ITIH2 (Inter-alpha-trypsin inhibitor heavy chain H2), Homo sapiens [P19823] (entries 1 to 177 of 354)

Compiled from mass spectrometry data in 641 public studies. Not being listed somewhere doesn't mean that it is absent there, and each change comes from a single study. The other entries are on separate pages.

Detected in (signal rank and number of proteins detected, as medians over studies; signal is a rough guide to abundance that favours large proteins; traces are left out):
exhaled breath condensate (Homo sapiens with Mycobacterium tuberculosis); #11 of 240 (1 study)
aortic valve; #52 of 3800 (1 study)
drain fluid; #34 of 1500 (1 study)
carotid artery; #52 of 2200 (1 study)
mural thrombus; #54 of 1700 (1 study)
decidua; #57 of 1900 (1 study)
exhaled breath condensate; #22 of 270 (1 study)
cord blood plasma; #17 of 150 (1 study)
sonicate fluid; #60 of 1900 (2 studies, 40 to 80)
follicular fluid; #35 of 590 (2 studies, 25 to 45)
surgical drain fluid; #60 of 1700 (1 study)
gingival crevicular fluid; #45 of 880 (1 study)
intervertebral disc (Homo sapiens with Mycobacterium tuberculosis); #57 of 1400 (1 study)
gingival crevicular fluid (Homo sapiens with microbial community); #79 of 2500 (1 study)
nasal secretions; #62 of 1400 (1 study)
pancreatic stroma; #81 of 2000 (1 study)
blood serum; #35 of 310 (37 studies, middle half 27 to 42)
synovial membrane; #170 of 7000 (1 study)
kidney perfusate; #36 of 310 (1 study)
dental pulp; #61 of 870 (1 study)
mitral valve; #90 of 1900 (2 studies, 84 to 95)
carotid atherosclerotic plaque; #110 of 3000 (2 studies, 60 to 170)
blood plasma; #37 of 310 (81 studies, middle half 29 to 47)
amniotic fluid; #88 of 1700 (2 studies, 73 to 100)
wound fluid; #59 of 750 (1 study)
synovial fluid; #38 of 310 (3 studies, 36 to 43)
intervertebral disc; #81 of 1400 (1 study)
dermis; #110 of 2300 (3 studies, 46 to 200)
liver perfusate; #32 of 170 (1 study)
bile; #110 of 2000 (2 studies, 97 to 120)
bronchoalveolar lavage fluid; #120 of 1800 (5 studies, 35 to 190)
pleura; #200 of 5500 (1 study)
platelet-rich fibrin; #38 of 180 (1 study)
articular cartilage; #180 of 3800 (2 studies, 150 to 210)
blood; #97 of 950 (3 studies, 42 to 940)
jaw bone; #43 of 190 (1 study)
pancreatic tumor; #230 of 5100 (4 studies, 200 to 340)
aqueous humor; #87 of 740 (6 studies, 45 to 150)
skull; #210 of 4200 (2 studies, 63 to 360)
cerebrospinal fluid; #87 of 650 (33 studies, middle half 69 to 130)
seroma fluid; #50 of 210 (1 study)
liver metastasis; #290 of 7000 (1 study)
blood plasma (Homo sapiens with Severe acute respiratory syndrome coronavirus 2); #60 of 290 (1 study)
pancreatic tumor stroma; #160 of 1900 (1 study)
uterine fluid; #180 of 2400 (1 study)
breast; #170 of 2300 (6 studies, 110 to 600)
vestibular schwannoma; #86 of 530 (1 study)
right atrium; #270 of 5200 (2 studies, 230 to 310)
femoral artery; #240 of 3600 (1 study)
left atrium; #300 of 5300 (1 study)
vitreous humor; #100 of 600 (4 studies, 45 to 210)
adrenal gland; #340 of 6300 (3 studies, 290 to 650)
visceral adipose tissue; #210 of 2300 (3 studies, 130 to 320)
sural nerve; #140 of 920 (1 study)
bronchoalveolar lavage fluid (Homo sapiens with Severe acute respiratory syndrome coronavirus 2); #130 of 720 (1 study)
glioblastoma; #210 of 2000 (4 studies, 170 to 340)
anus; #240 of 2600 (1 study)
nasal mucosa; #240 of 2400 (2 studies, 210 to 270)
mammary gland; #150 of 950 (1 study)
lymph node perfusate; #190 of 1500 (1 study)
intermediate monocytes; #340 of 4100 (1 study)
olfactory mucosa; #310 of 3300 (1 study)
colon goblet cells; #440 of 6800 (1 study)
ovarian tumor; #460 of 7300 (3 studies, 430 to 870)
metastatic pancreatic ductal adenocarcinoma tumor; #450 of 7000 (1 study)
seminal vesicle; #230 of 1800 (1 study)
colon submucosa/wall; #300 of 3000 (1 study)
nucleus pulposus; #61 of 120 (1 study)
kidney tubulointerstitium; #470 of 6800 (1 study)
left atrial appendage; #270 of 2200 (1 study)
ovarian carcinoma; #380 of 4400 (1 study)
cerebrospinal fluid (Homo sapiens with Streptococcus pneumoniae); #74 of 160 (1 study)
skin; #290 of 2400 (14 studies, middle half 200 to 420)
breast tumor; #340 of 3200 (9 studies, middle half 220 to 930)
exocrine pancreas parenchyma; #300 of 2500 (1 study)
skull bone marrow; #400 of 4300 (1 study)
naive T cells; #450 of 5400 (1 study)
paraganglioma; #370 of 3500 (1 study)
pancreatic neuroendocrine neoplasm; #550 of 7000 (1 study)
lung; #360 of 3100 (11 studies, middle half 240 to 610)
head and neck squamous cell carcinoma tumor; #630 of 9200 (1 study)
glioblastoma tumor; #370 of 3100 (1 study)
skin tumor; #400 of 3500 (2 studies, 150 to 640)
peritoneum; #120 of 320 (1 study)
tear fluid; #310 of 2100 (8 studies, middle half 240 to 470)
abdominal aorta; #170 of 600 (1 study)
lymph node; #320 of 2000 (1 study)
lung tumor; #490 of 4700 (5 studies, 330 to 970)
infrarenal aorta; #350 of 2300 (1 study)
subcutaneous adipose tissue; #400 of 3100 (4 studies, 200 to 670)
trigeminal ganglion; #350 of 2300 (1 study)
metastatic tumor; #340 of 2100 (1 study)
thrombus; #310 of 1800 (2 studies, 250 to 370)
coronary artery; #220 of 880 (1 study)
muscle-tendon tissue; #410 of 3000 (1 study)
amnion; #350 of 2100 (1 study)
thoracic aorta; #670 of 6800 (1 study)
tear fluid and conjunctival cells; #270 of 1100 (1 study)
melanoma; #640 of 6100 (2 studies, 580 to 700)
meninges; #430 of 2800 (2 studies, 260 to 610)
lung adenocarcinoma; #590 of 4800 (2 studies, 480 to 700)
left ventricle; #610 of 5000 (5 studies, 420 to 890)
colon mucosa; #530 of 3700 (4 studies, 420 to 580)
thyroid; #390 of 1900 (3 studies, 300 to 390)
interventricular septum; #670 of 5400 (1 study)
placenta; #410 of 2000 (2 studies, 320 to 500)
sputum; #290 of 960 (3 studies, 48 to 720)
urine; #310 of 1100 (7 studies, 98 to 710)
colon; #620 of 4300 (9 studies, middle half 560 to 750)
vertebra; #720 of 5700 (1 study)
thyroid gland; #600 of 4000 (3 studies, 520 to 630)
breast milk; #210 of 460 (1 study)
outer annulus fibrosus; #380 of 1500 (1 study)
fibroblastic foci; #440 of 2000 (2 studies, 290 to 590)
arterial media; #260 of 670 (1 study)
vertebra bone marrow; #740 of 5400 (1 study)
tumor; #790 of 6200 (1 study)
prostate; #510 of 2500 (4 studies, 240 to 2400)
pelvis; #750 of 5400 (1 study)
urinary bladder; #560 of 3100 (2 studies, 460 to 660)
tonsil; #620 of 3600 (2 studies, 150 to 1100)
bile duct; #550 of 2800 (2 studies, 530 to 580)
umbilical artery; #240 of 500 (1 study)
craniopharyngioma; #640 of 3600 (1 study)
glomeruli; #670 of 3800 (2 studies, 470 to 870)
right atrial appendage; #690 of 3900 (1 study)
pelvis bone marrow; #830 of 5500 (1 study)
medulloblastoma; #990 of 7700 (2 studies, 740 to 1200)
colorectal tumor; #720 of 4000 (5 studies, 500 to 2900)
gingiva; #430 of 1400 (1 study)
teratoma; #670 of 3400 (1 study)
red blood cells; #360 of 930 (1 study)
breast lobules; #360 of 900 (1 study)
infected red blood cells (Plasmodium falciparum with Homo sapiens); #540 of 1900 (1 study)
heart left ventricle; #810 of 4300 (4 studies, 640 to 1600)
skeletal muscle interstitial fluid; #240 of 380 (1 study)
tumor interstitial fluid; #460 of 1400 (2 studies, 240 to 680)
peripheral nerve; #270 of 450 (1 study)
frontal lobe; #690 of 3000 (1 study)
anterior lens capsule; #940 of 5500 (1 study)
esophagus; #760 of 3400 (5 studies, 470 to 1000)
saliva (microbial community with Homo sapiens); #440 of 1100 (1 study)
kidney stone; #260 of 400 (1 study)
liver; #910 of 4700 (21 studies, middle half 690 to 1200)
saliva; #380 of 810 (8 studies, middle half 220 to 470)
Burkitt lymphoma tumor; #930 of 4900 (1 study)
gastric tumor stroma; #550 of 1500 (1 study)
medulloblastoma tumor; #1300 of 8300 (1 study)
heart; #750 of 2800 (5 studies, 500 to 1900)
Merkel cell carcinoma xenograft tumor (Homo sapiens with Mus musculus); #1500 of 11000 (1 study)
cerebral thrombus; #330 of 530 (1 study)
rectal cancer; #920 of 4000 (1 study)
upper respiratory tract swabs (Homo sapiens with Severe acute respiratory syndrome coronavirus 2); #520 of 1200 (1 study)
left ventricle myocardium; #780 of 2700 (2 studies, 640 to 930)
intestine; #700 of 2200 (1 study)
right ventricle myocardium; #790 of 2600 (1 study)
appendix; #700 of 2000 (1 study)
memory T cells; #1200 of 5500 (1 study)
blood neutrophils; #840 of 2800 (3 studies, 620 to 1300)
mature scar; #600 of 1400 (1 study)
placental villi; #960 of 3200 (1 study)
pancreatic tumor epithelium; #980 of 3200 (1 study)
oral squamous cell carcinoma; #1200 of 4600 (1 study)
kidney; #970 of 3100 (8 studies, middle half 760 to 1500)
prostate tumor xenograft; #690 of 1500 (1 study)
ileum; #1100 of 3500 (1 study)
uterosacral ligament; #530 of 870 (1 study)
placental villi (Homo sapiens with Zika virus); #1000 of 3200 (1 study)
blood platelets; #1100 of 3700 (2 studies, 630 to 1600)
brain; #1400 of 5700 (2 studies, 1300 to 1400)
adrenal medulla; #890 of 2400 (1 study)
chorionic villi; #510 of 770 (1 study)
melanoma tumor; #970 of 2700 (1 study)
glomerulus; #800 of 1800 (5 studies, 460 to 1600)
skeletal muscle; #900 of 2300 (14 studies, middle half 740 to 1100)
epithelium overlying fibroblastic foci; #960 of 2500 (1 study)
myocardium; #1000 of 2800 (1 study)